== rplB – Large ribosomal subunit protein uL2 in Clostridioides difficile ==

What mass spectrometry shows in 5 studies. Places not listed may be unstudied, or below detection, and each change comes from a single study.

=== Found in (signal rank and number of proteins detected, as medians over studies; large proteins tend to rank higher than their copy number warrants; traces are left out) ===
cultured cells — #45 of 1600 (3 studies, 18 to 62)
cultured cells (Clostridioides difficile with Agathobacter rectalis) — #58 of 1700 (1 study)
spores — #320 of 1100 (1 study)

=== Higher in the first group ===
Clostridioides difficile ATCC 9689 cells grown in RCM medium in a transwell bottom chamber; co-culture with Bifidobacterium longum (separated by transwell membrane, 10 h) vs monoculture: 1.8-fold (n=4)